# rho – Transcription termination factor Rho in Mycobacterium tuberculosis [P9WHF3]

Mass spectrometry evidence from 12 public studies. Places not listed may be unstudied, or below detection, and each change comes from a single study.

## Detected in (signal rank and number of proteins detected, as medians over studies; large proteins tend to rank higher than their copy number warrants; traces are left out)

- cultured cells; rank 97 of 2000 (11 studies, middle half 64 to 180)

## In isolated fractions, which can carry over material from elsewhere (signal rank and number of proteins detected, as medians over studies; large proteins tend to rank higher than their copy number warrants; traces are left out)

- cultured cells, culture medium; rank 93 of 780 (1 study)
- cultured cells, inner membrane domain; rank 120 of 570 (1 study)